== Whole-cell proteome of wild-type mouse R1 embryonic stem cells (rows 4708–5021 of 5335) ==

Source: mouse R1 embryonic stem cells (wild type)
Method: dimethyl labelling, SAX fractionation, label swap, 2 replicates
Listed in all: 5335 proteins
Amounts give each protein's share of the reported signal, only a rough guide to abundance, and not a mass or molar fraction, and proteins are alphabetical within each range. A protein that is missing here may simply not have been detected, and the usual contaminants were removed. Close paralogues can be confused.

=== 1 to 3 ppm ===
Lactosylceramide 4-alpha-galactosyltransferase (A4galt) [Q67BJ4]
Protein ABHD1 (Abhd1) [Q9QZC8]
Putative protein-lysine deacylase ABHD14B (Abhd14b) [Q8VCR7]
Acetyl-CoA carboxylase 2 (Acacb) [E9Q4Z2]
Acyl-CoA dehydrogenase family member 10 (Acad10) [Q8K370]
Actin-related protein 5 (Actr5) [Q80US4]
Disintegrin and metalloproteinase domain-containing protein 10 (Adam10) [O35598]
Arf-GAP with dual PH domain-containing protein 2 (Adap2) [Q8R2V5]
Adhesion G protein-coupled receptor L1 (Adgrl1) [Q80TR1]
Apoptosis-enhancing nuclease (Aen) [Q9CZI9]
Arf-GAP with GTPase, ANK repeat and PH domain-containing protein 1 (Agap1) [Q8BXK8]
1-acyl-sn-glycerol-3-phosphate acyltransferase beta (Agpat2) [Q8K3K7]
Putative adenosylhomocysteinase 3 (Ahcyl2) [Q68FL4]
Ahnak2 [F7CVJ5]
Allograft inflammatory factor 1-like (Aif1l) [Q9EQX4]
Aldose reductase-related protein 2 (Akr1b8) [P45377]
Alpha-ketoglutarate-dependent dioxygenase alkB homolog 3 (Alkbh3) [Q8K1E6]
Ankyrin-3 (Ank3) [G5E8K5]
Ankyrin repeat domain-containing protein 27 (Ankrd27) [Q3UMR0]
AP-4 complex subunit beta-1 (Ap4b1) [Q9WV76]
DCC-interacting protein 13-beta (Appl2) [Q8K3G9]
Rho GTPase-activating protein 19 (Arhgap19) [Q8BRH3]
Rho GTPase-activating protein 8 (Arhgap8) [Q9CXP4]
Rho guanine nucleotide exchange factor 11 (Arhgef11) [Q68FM7]
ADP-ribosylation factor-like protein 6-interacting protein 4 (Arl6ip4) [Q9JM93]
Asparagine synthetase domain-containing protein 1 (Asnsd1) [Q8BFS9]
Polycomb group protein ASXL1 (Asxl1) [P59598]
Phospholipid-transporting ATPase IF (Atp11b) [Q6DFW5]
BRCA1-associated RING domain protein 1 (Bard1) [O70445]
Bcl-2-like protein 1 (Bcl2l1) [Q64373]
Breakpoint cluster region protein (Bcr) [Q6PAJ1]
BET1 homolog (Bet1) [O35623]
Myc box-dependent-interacting protein 1 (Bin1) [O08539]
Bridging integrator 3 (Bin3) [Q9JI08]
BCL2/adenovirus E1B 19 kDa protein-interacting protein 3-like (Bnip3l) [Q9Z2F7]
BolA-like protein 3 (Bola3) [Q8CEI1]
Bisphosphoglycerate mutase (Bpgm) [P15327]
Bromodomain-containing protein 9 (Brd9) [Q3UQU0]
Cell adhesion molecule 1 (Cadm1) [Q8R5M8]
E3 ubiquitin-protein ligase Hakai (Cbll1) [Q9JIY2]
Coiled-coil domain-containing protein 14 (Ccdc14) [Q8K2J4]
Cyclin-dependent kinase 16 (Cdk16) [Q04735]
Centromere protein M (Cenpm) [Q9CQA0]
Centrosomal protein of 41 kDa (Cep41) [Q99NF3]
Calcium and integrin-binding protein 1 (Cib1) [Q9Z0F4]
CLK4-associating serine/arginine rich protein (Clasrp) [Q8CFC7]
Claspin (Clspn) [Q80YR7]
Protein CMSS1 (Cmss1) [Q9CZT6]
Cap-specific mRNA (nucleoside-2'-O-)-methyltransferase 2 (Cmtr2) [Q8BWQ4]
Metal transporter CNNM3 (Cnnm3) [Q32NY4]
COMM domain-containing protein 6 (Commd6) [Q3V4B5]
Catechol O-methyltransferase domain-containing protein 1 (Comtd1) [Q8BIG7]
Atypical kinase COQ8B, mitochondrial (Coq8b) [Q566J8]
Cytoplasmic polyadenylation element-binding protein 3 (Cpeb3/Cpeb2) [Q7TN99]
Cleavage stimulation factor subunit 2 tau variant (Cstf2t) [Q8C7E9]
Di-N-acetylchitobiase (Ctbs) [Q8R242]
DDB1- and CUL4-associated factor 13 (Dcaf13) [Q6PAC3]
DDB1- and CUL4-associated factor 4 (Dcaf4) [Q99LF7]
Dynactin subunit 5 (Dctn5) [Q9QZB9]
ATP-dependent DNA helicase DDX31 (Ddx31) [Q6NZQ2]
Differentially expressed in FDCP 6 (Def6) [Q8C2K1]
GATOR1 complex protein DEPDC5 (Depdc5) [P61460]
DNA fragmentation factor subunit alpha (Dffa) [O54786]
Dehydrodolichyl diphosphate synthase complex subunit Dhdds (Dhdds) [Q99KU1]
Dehydrogenase/reductase SDR family member 4 (Dhrs4) [Q99LB2]
Putative ATP-dependent RNA helicase DHX57 (Dhx57) [Q6P5D3]
Disks large homolog 3 (Dlg3) [P70175]
Distal membrane-arm assembly complex protein 2 (Dmac2) [Q9D7K5]
Dimethylglycine dehydrogenase, mitochondrial (Dmgdh) [Q9DBT9]
DnaJ homolog subfamily C member 24 (Dnajc24) [Q91ZF0]
DNL-type zinc finger protein (Dnlz) [Q9D113]
2-(3-amino-3-carboxypropyl)histidine synthase subunit 2 (Dph2) [Q9CR25]
Dynein light chain Tctex-type protein 2B (Dynlt2b) [Q9CQ66]
Receptor-binding cancer antigen expressed on SiSo cells (Ebag9) [Q9D0V7]
Evolutionarily conserved signaling intermediate in Toll pathway, mitochondrial (Ecsit) [Q9QZH6]
Echinoderm microtubule-associated protein-like 3 (Eml3) [Q8VC03]
Endonuclease G, mitochondrial (Endog) [O08600]
Endoglin (Eng) [Q63961]
Ephrin type-B receptor 2 (Ephb2) [P54763]
Ephrin type-B receptor 4 (Ephb4) [P54761]
Epsin-1 (Epn1) [Q80VP1]
Epsin-3 (Epn3) [Q91W69]
Epidermal growth factor receptor kinase substrate 8-like protein 2 (Eps8l2) [Q99K30]
Family with sequence similarity 98, member C (Fam98c) [E9PYD1]
F-box only protein 38 (Fbxo38) [Q8BMI0]
F-box only protein 5 (Fbxo5) [Q7TSG3]
F-box/WD repeat-containing protein 11 (Fbxw11) [Q5SRY7]
Formin-like protein 3 (Fmnl3) [Q6ZPF4]
Formin-binding protein 1 (Fnbp1) [Q80TY0]
Protein FRA10AC1 homolog (Fra10ac1) [Q8BP78]
GDP-fucose protein O-fucosyltransferase 4 (Fut11) [Q8BHC9]
FYVE and coiled-coil domain-containing protein 1 (Fyco1) [Q8VDC1]
Glucose-induced degradation protein 4 homolog (Gid4) [Q9CPY6]
Glycerol kinase (Gk) [Q64516]
Glycerol kinase 5 (Gk5) [Q8BX05]
D-glucuronyl C5-epimerase (Glce) [Q9EPS3]
Uncharacterized protein C8orf76 homolog (Gm29394) [Q9D2X8]
Guanine nucleotide-binding protein G(I)/G(S)/G(O) subunit gamma-2 (Gng2) [P63213]
Gephyrin (Gphn) [Q8BUV3]
Gelsolin (Gsn) [P13020]
GTP-binding protein 10 (Gtpbp10) [Q8K013]
H-2 class I histocompatibility antigen, D-B alpha chain (H2-D1) [W5XQG0]
Beta-2-microglobulin (H2-K1) [Q61895]
Histone deacetylase 4 (Hdac4) [Q6NZM9]
Intraflagellar transport protein 70A1 (Ift70a1/Ift70a2/Ift70b) [Q99J38]
U3 small nucleolar ribonucleoprotein protein IMP4 (Imp4) [Q8VHZ7]
Interferon regulatory factor 2-binding protein 1 (Irf2bp1) [Q8R3Y8]
T-cell immunomodulatory protein (Itfg1) [Q99KW9]
Integrin alpha-V (Itgav) [P43406]
Protein Jade-1 (Jade1) [Q6ZPI0]
KN motif and ankyrin repeat domains 1 (Kank1) [E9Q238]
KN motif and ankyrin repeat domain-containing protein 4 (Kank4) [Q6P9J5]
Kinesin-like protein KIF1C (Kif1c) [O35071]
Kinesin-like protein KIF20B (Kif20b) [Q80WE4]
Kinesin light chain 2 (Klc2) [O88448]
Krueppel-like factor 4 (Klf4) [Q60793]
Kelch-like protein 22 (Klhl22) [Q99JN2]
Histone-lysine N-methyltransferase 2B (Kmt2b) [O08550]
L-2-hydroxyglutarate dehydrogenase, mitochondrial (L2hgdh) [Q91YP0]
Serine beta-lactamase-like protein LACTB, mitochondrial (Lactb) [Q9EP89]
LIM domain and actin-binding protein 1 (Lima1) [Q9ERG0]
LIM domain-containing protein 1 (Limd1) [Q9QXD8]
Leucine-rich repeats and immunoglobulin-like domains protein 2 (Lrig2) [Q52KR2]
Volume-regulated anion channel subunit LRRC8A (Lrrc8a/Lrrc8c) [Q80WG5]
Volume-regulated anion channel subunit LRRC8D (Lrrc8d) [Q8BGR2]
E3 ubiquitin-protein ligase LRSAM1 (Lrsam1) [Q80ZI6]
Leucine-rich repeat and WD repeat-containing protein 1 (LRWD1) [Q8BUI3]
Macoilin (Maco1) [Q7TQE6]
m-AAA protease-interacting protein 1, mitochondrial (Maip1) [Q8BHE8]
Beta-mannosidase (Manba) [Q8K2I4]
Mitogen-activated protein kinase kinase kinase 20 (Map3k20) [Q9ESL4]
N6-Methyl-AMP deaminase (Mapda) [Q80SY6]
Meiosis regulator and mRNA stability factor 1 (Marf1) [Q8BJ34]
Muscleblind-like protein 2 (Mbnl2/Mbnl1) [Q8C181]
Protein Mdm4 (Mdm4) [O35618]
Histidine protein methyltransferase 1 homolog (Mettl18) [Q9CZ09]
Mitochondrial fission factor (Mff) [Q6PCP5]
E3 ubiquitin-protein ligase MGRN1 (Mgrn1) [Q9D074]
Molybdopterin synthase catalytic subunit (Mocs2) [Q9Z223]
Mitochondrial pyruvate carrier 2 (Mpc2) [Q9D023]
DNA-3-methyladenine glycosylase (Mpg) [Q04841]
MRG/MORF4L-binding protein (Mrgbp) [Q9DAT2]
Large ribosomal subunit protein mL41 (Mrpl41) [Q9CQN7]
Large ribosomal subunit protein mL42 (Mrpl42) [Q9CPV3]
Mitochondrial fission regulator 2 (Mtfr2) [Q8VED8]
Mitochondrial ribosome-associated GTPase 1 (Mtg1) [Q8R2R6]
Methionine synthase reductase (Mtrr) [Q8C1A3]
Microtubule-associated tumor suppressor 1 homolog (Mtus1) [Q5HZI1]
c-Myc-binding protein (Mycbp) [Q9EQS3]
NGFI-A-binding protein 2 (Nab2) [Q61127]
Neurobeachin-like protein 2 (Nbeal2) [Q6ZQA0]
Condensin-2 complex subunit H2 (Ncaph2) [Q8BSP2]
Nuclear receptor coactivator 2 (Ncoa2) [Q61026]
NADPH-dependent diflavin oxidoreductase 1 (Ndor1) [A2AI05]
NADH dehydrogenase [ubiquinone] iron-sulfur protein 6, mitochondrial (Ndufs6) [P52503]
Serine/threonine-protein kinase Nek9 (Nek9) [Q8K1R7]
Nucleolus and neural progenitor protein (Nepro) [Q8R2U2]
Nuclear factor related to kappa-B-binding protein (Nfrkb) [Q6PIJ4]
Nuclear transcription factor, X-box binding-like 1 (Nfxl1) [E9Q8I7]
MKI67 FHA domain-interacting nucleolar phosphoprotein (Nifk) [Q91VE6]
NK-tumor recognition protein (Nktr) [P30415]
U3 small nucleolar RNA-associated protein NOL7 (Nol7) [Q9D7Z3]
NPC intracellular cholesterol transporter 1 (Npc1) [O35604]
Nephrocystin-3 (Nphp3) [Q7TNH6]
Protein FAN (Nsmaf) [O35242]
Nuclear speckle splicing regulatory protein 1 (Nsrp1) [Q5NCR9]
5-cytosine rRNA methyltransferase NSUN4 (Nsun4) [Q9CZ57]
tRNA (cytosine(72)-C(5))-methyltransferase NSUN6 (Nsun6) [Q7TS68]
NAD-capped RNA hydrolase NUDT12 (Nudt12) [Q9DCN1]
Nuclear mitotic apparatus protein 1 (Numa1) [E9Q7G0]
Protein NYNRIN (Nynrin) [Q5DTZ0]
Obscurin-like protein 1 (Obsl1) [D3YYU8]
Inositol polyphosphate 5-phosphatase OCRL (Ocrl) [Q6NVF0]
N-glycosylase/DNA lyase (Ogg1) [O08760]
3-oxoacyl-[acyl-carrier-protein] synthase, mitochondrial (Oxsm) [Q9D404]
Phosphofurin acidic cluster sorting protein 2 (Pacs2) [Q3V3Q7]
Protein kinase C and casein kinase II substrate protein 3 (Pacsin3) [Q99JB8]
Serine/threonine-protein kinase PAK 1 (Pak1) [O88643]
Paralemmin-1 (Palm) [Q9Z0P4]
4'-phosphopantetheine phosphatase (Pank4) [Q80YV4]
Probable proline--tRNA ligase, mitochondrial (Pars2) [Q8CFI5]
Pterin-4-alpha-carbinolamine dehydratase (Pcbd1) [P61458]
mRNA (2'-O-methyladenosine-N(6)-)-methyltransferase (Pcif1) [P59114]
PCNA-associated factor (Pclaf) [Q9CQX4]
Choline-phosphate cytidylyltransferase A (Pcyt1a) [P49586]
[Pyruvate dehydrogenase [acetyl-transferring]]-phosphatase 2, mitochondrial (Pdp2) [Q504M2]
Peroxisomal trans-2-enoyl-CoA reductase (Pecr) [Q99MZ7]
6-phosphofructo-2-kinase/fructose-2,6-bisphosphatase 1 (Pfkfb1) [P70266]
Glucose 1,6-bisphosphate synthase (Pgm2l1) [Q8CAA7]
Polyhomeotic-like protein 2 (Phc2) [Q9QWH1]
PHD finger protein 6 (Phf6) [Q9D4J7]
Pleckstrin homology-like domain family B member 2 (Phldb2) [Q8K1N2]
Pyridoxal phosphate phosphatase PHOSPHO2 (Phospho2) [Q9D9M5]
Piezo-type mechanosensitive ion channel component 1 (Piezo1) [E2JF22]
Type 2 phosphatidylinositol 4,5-bisphosphate 4-phosphatase (Pip4p2) [Q9CZX7]
Pleckstrin homology domain containing, family A member 5 (Plekha5) [E9Q6H8]
Perilipin-2 (Plin2) [P43883]
Multifunctional procollagen lysine hydroxylase and glycosyltransferase LH3 (Plod3) [Q9R0E1]
DNA polymerase epsilon subunit 3 (Pole3) [Q9JKP7]
Protein O-mannose kinase (Pomk) [Q3TUA9]
Protein phosphatase 1 regulatory subunit 12C (Ppp1r12c) [Q3UMT1]
Serine/threonine-protein phosphatase 2A 56 kDa regulatory subunit beta isoform (Ppp2r5b) [Q6PD28]
Prostacyclin synthase (Ptgis) [O35074]
Cd155 (Pvr) [Q91WP1]
PWWP domain-containing DNA repair factor 3A (Pwwp3a) [Q6DID5]
Ashwin (Q922M7)
Glutamyl-tRNA(Gln) amidotransferase subunit A, mitochondrial (Qrsl1) [Q9CZN8]
Ras-related protein Rab-3A (Rab3a) [P63011]
Ras-related protein Rab-4B (Rab4b) [Q91ZR1]
Guanine nucleotide exchange factor MSS4 (Rabif) [Q91X96]
E3 ubiquitin-protein ligase RAD18 (Rad18) [Q9QXK2]
Ral GTPase-activating protein subunit alpha-2 (Ralgapa2) [A3KGS3]
Ras association (RalGDS/AF-6) and pleckstrin homology domains 1 (Raph1) [F2Z4B7]
Ras GTPase-activating protein 4 (Rasa4) [Q6PFQ7]
RNA-binding protein 24 (Rbm24/Rbm38) [D3Z4I3]
Reticulocalbin-3 (Rcn3) [Q8BH97]
RILP-like protein 1 (Rilpl1) [Q9JJC6]
RAD50-interacting protein 1 (Rint1) [Q8BZ36]
RNA ligase 1 (Rlig1) [Q8BHN7]
Regulator of MON1-CCZ1 complex (Rmc1) [Q8VC42]
Regulator of microtubule dynamics protein 1 (Rmdn1) [Q9DCV4]
RecQ-mediated genome instability protein 1 (Rmi1) [Q9D4G9]
E3 ubiquitin-protein ligase RMND5A (Rmnd5a) [Q80YQ8]
E3 ubiquitin-protein ligase RNF168 (Rnf168) [Q80XJ2]
Tyrosine-protein kinase transmembrane receptor ROR2 (Ror2) [Q9Z138]
Ribosomal protein S6 kinase alpha-6 (Rps6ka6) [Q7TPS0]
Ribosomal RNA-processing protein 8 (Rrp8) [Q9DB85]
Run domain Beclin-1-interacting and cysteine-rich domain-containing protein (Rubcn) [Q80U62]
SR-related CTD-associated factor 11 (Scaf11) [E9PZM7]
SR-related and CTD-associated factor 4 (Scaf4) [Q7TSH6]
Selenoprotein F (Selenof) [Q9ERR7]
Small EDRK-rich factor 2 (Serf2/Serf1) [P84102]
Sialate O-acetylesterase (Siae) [P70665]
Neutral amino acid transporter A (Slc1a4) [O35874]
Mitochondrial glutathione transporter SLC25A40 (Slc25a40) [Q8BGP6]
Long-chain fatty acid transport protein 1 (Slc27a1) [Q60714]
Long-chain fatty acid transport protein 3 (Slc27a3) [O88561]
Choline transporter-like protein 2 (Slc44a2) [Q8BY89]
Y+L amino acid transporter 2 (Slc7a6) [Q8BGK6]
SAFB-like transcription modulator (Sltm) [Q8CH25]
SWI/SNF-related matrix-associated actin-dependent regulator of chromatin subfamily D member 2 (Smarcd2) [Q99JR8]
Survival motor neuron protein (Smn1) [P97801]
Sorting nexin-14 (Snx14) [Q8BHY8]
Sorting nexin-30 (Snx30) [Q8CE50]
Spermatogenesis- and oogenesis-specific basic helix-loop-helix-containing protein 2 (Sohlh2) [Q9D489]
Sorbin and SH3 domain-containing protein 1 (Sorbs1) [Q62417]
Transcription factor Sp1 (Sp1) [O89090]
Transcription factor Sp3 (Sp3) [O70494]
Osteopontin (Spp1) [P10923]
STEAP1 protein (Steap1) [Q9CWR7]
Metalloreductase STEAP3 (Steap3) [Q8CI59]
STING ER exit protein (Steep1) [Q8VDP2]
Stromal interaction molecule 2 (Stim2) [P83093]
Syntaxin-16 (Stx16) [Q8BVI5]
Syntaxin-7 (Stx7) [O70439]
Sin3 histone deacetylase corepressor complex component SDS3 (Suds3) [Q8BR65]
Synapsin-1 (Syn1) [O88935]
Transcription initiation factor TFIID subunit 3 (Taf3) [Q5HZG4]
Transcription initiation factor TFIID subunit 8 (Taf8) [Q9EQH4]
Transgelin-3 (Tagln3) [Q9R1Q8]
Protein TALPID3 (Talpid3) [E9PV87]
Threonine--tRNA ligase 2, cytoplasmic (Tars3) [Q8BLY2]
Deoxyribonuclease TATDN1 (Tatdn1) [Q6P8M1]
TBC1 domain family member 1 (Tbc1d1) [Q60949]
TBC1 domain family member 5 (Tbc1d5) [Q80XQ2]
TBC1 domain family member 7 (Tbc1d7) [Q9D0K0]
TATA-box-binding protein (Tbp/Tbpl2) [P29037]
Transcriptional enhancer factor TEF-5 (Tead3) [P70210]
Transcription elongation factor, mitochondrial (Tefm) [Q5SSK3]
Methylcytosine dioxygenase TET1 (Tet1) [Q3URK3]
52 kDa repressor of the inhibitor of the protein kinase (Thap12) [Q9CUX1]
Treslin (Ticrr) [Q8BQ33]
Tight junction-associated protein 1 (Tjap1) [Q9DCD5]
Transmembrane and coiled-coil domain-containing protein 6 (Tmco6) [Q8BQX5]
Transmembrane protein 102 (Tmem102) [Q3UPR7]
Trinucleotide repeat-containing gene 6B protein (Tnrc6b) [Q8BKI2]
TOM1-like protein 1 (Tom1l1) [Q923U0]
Torsin-1B (Tor1b) [Q9ER41]
Thiamine pyrophosphokinase 1 (Tpk1) [Q9R0M5]
Protein-tyrosine sulfotransferase 1 (Tpst1) [O70281]
E3 ubiquitin-protein ligase TRIM32 (Trim32) [Q8CH72]
tRNA (adenine(37)-N6)-methyltransferase (Trmo) [Q562D6]
Pseudouridylate synthase TRUB2, mitochondrial (Trub2) [Q91WG3]
Hamartin (Tsc1) [Q9EP53]
TSC22 domain family protein 2 (Tsc22d2) [E9Q7M2]
Tetraspanin-14 (Tspan14) [Q8QZY6]
E3 ubiquitin-protein ligase TTC3 (Ttc3) [O88196]
TELO2-interacting protein 2 (Tti2) [Q8BGV4]
Thioredoxin domain-containing protein 15 (Txndc15) [Q6P6J9]
Thioredoxin reductase 3 (Txnrd3) [Q99MD6]
Protein unc-119 homolog A (Unc119) [Q9Z2R6]
Uroporphyrinogen-III synthase (Uros) [P51163]
U6 snRNA phosphodiesterase 1 (Usb1) [Q91W78]
Ubiquitin carboxyl-terminal hydrolase 45 (Usp45) [Q8K387]
Vacuolar protein sorting-associated protein 37A (Vps37a) [Q8CHS8]
Vacuolar protein sorting-associated protein 37C (Vps37c) [Q8R105]
Serine/threonine-protein kinase VRK3 (Vrk3) [Q8K3G5]
WD repeat and FYVE domain-containing protein 3 (Wdfy3) [Q6VNB8]
WD repeat-containing protein 47 (Wdr47) [Q8CGF6]
WD repeat domain-containing protein 83 (Wdr83) [Q9DAJ4]
Wolframin (Wfs1) [P56695]
Carbohydrate deacetylase (Ydjc) [Q14BV6]
YEATS domain-containing protein 2 (Yeats2) [Q3TUF7]
Threonylcarbamoyl-AMP synthase (Yrdc) [Q3U5F4]
Transcriptional repressor protein YY1 (Yy1) [Q00899]
Zinc finger and BTB domain-containing protein 1 (Zbtb1) [Q91VL9]
Zinc finger CCCH type containing 7 A (Zc3h7a) [Q8R2Q7]
Palmitoyltransferase ZDHHC13 (Zdhhc13) [Q9CWU2]
Palmitoyltransferase ZDHHC6 (Zdhhc6) [Q9CPV7]
cDNA sequence BC018101 (Zfp960) [Q8VEN0]
Zinc finger CCCH-type with G patch domain-containing protein (Zgpat) [Q8VDM1]
Zinc finger protein 346 (Znf346) [Q9R0B7]
Zinc finger protein 511 (Znf511) [Q6P0X2]
Zinc finger protein 516 (Znf516) [Q7TSH3]